# Ras homolog family member A (RHOA), Sus scrofa

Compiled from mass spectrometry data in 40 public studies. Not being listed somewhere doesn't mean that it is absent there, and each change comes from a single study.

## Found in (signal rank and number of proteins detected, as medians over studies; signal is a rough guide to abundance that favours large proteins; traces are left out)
- oocytes [rank 86 of 1700 (1 study)]
- pancreatic ductal organoids [rank 220 of 8300 (1 study)]
- pancreas [rank 200 of 6500 (2 studies, 120 to 290)]
- lung [rank 240 of 4200 (2 studies, 120 to 360)]
- caudate nucleus [rank 280 of 5100 (1 study)]
- airway leukocytes [rank 200 of 2400 (1 study)]
- glomerulus [rank 180 of 1400 (1 study)]
- pituitary gland [rank 430 of 6400 (1 study)]
- breast [rank 280 of 2200 (1 study)]
- cerebral cortex [rank 410 of 4600 (1 study)]
- jejunum (Sus scrofa domesticus with Porcine epidemic diarrhea virus) [rank 260 of 1300 (1 study)]
- stomach fundus [rank 380 of 2400 (1 study)]
- jejunum [rank 280 of 1300 (1 study)]
- endometrium [rank 580 of 5100 (1 study)]
- liver [rank 500 of 3700 (2 studies, 440 to 570)]
- kidney [rank 490 of 3300 (1 study)]
- artery [rank 400 of 2100 (1 study)]
- distal colon [rank 510 of 3200 (1 study)]
- cecum [rank 540 of 3500 (1 study)]
- lung lower lobe [rank 540 of 3200 (1 study)]
- articular cartilage [rank 220 of 520 (1 study)]
- granulosa cells [rank 650 of 3700 (2 studies, 220 to 1100)]
- IPEC-J2 cells (Sus scrofa with Salmonella enterica) [rank 510 of 2100 (1 study)]
- ileum [rank 680 of 3300 (1 study)]
- lung upper lobe [rank 650 of 2900 (1 study)]
- lung [rank 370 of 920 (1 study)]
- stomach pylorus [rank 720 of 3000 (1 study)]
- IPEC-J2 cells [rank 630 of 2000 (1 study)]
- left atrium [rank 1000 of 5200 (1 study)]
- skeletal muscle [rank 780 of 3000 (1 study)]
- peripheral blood mononuclear cells [rank 810 of 2800 (1 study)]
- right atrium [rank 1100 of 5200 (1 study)]
- sperm [rank 670 of 1800 (1 study)]
- left ventricle [rank 1100 of 5000 (1 study)]
- right ventricle [rank 1200 of 5000 (1 study)]
- longissimus dorsi muscle [rank 1200 of 5100 (1 study)]
- heart left ventricle [rank 820 of 2400 (2 studies, 700 to 950)]
- proximal colon [rank 1000 of 3500 (1 study)]
- skeletal muscle [rank 480 of 780 (1 study)]
- fermented sausage (Sus scrofa with Lactococcus lactis) [rank 870 of 1900 (1 study)]
- duodenum [rank 1200 of 3500 (1 study)]
- anterior pituitary cells [rank 1800 of 6400 (1 study)]
- sperm [rank 980 of 1700 (1 study)]
- jejunum [rank 1400 of 3500 (1 study)]

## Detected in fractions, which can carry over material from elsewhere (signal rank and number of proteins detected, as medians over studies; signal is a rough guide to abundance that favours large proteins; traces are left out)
- gastric parietal cells, tubulovesicles [rank 84 of 2400 (1 study)]
- gastric parietal cells, stimulation-associated vesicles [rank 96 of 2400 (1 study)]
- seminal plasma, extracellular vesicles [rank 88 of 1500 (4 studies, 39 to 100)]
- artery, decellularized extracellular matrix [rank 320 of 2400 (1 study)]
- kidney, cytosol [rank 460 of 1600 (1 study)]

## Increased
- backfat of Ningxiang barrow pigs | 240 days vs 60 days of age | 1.4× (n=3)

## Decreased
- longissimus dorsi muscle of large-body Lijiang pigs | 6 months vs 0 months old, large-body Lijiang pigs | 1.5× (n=3)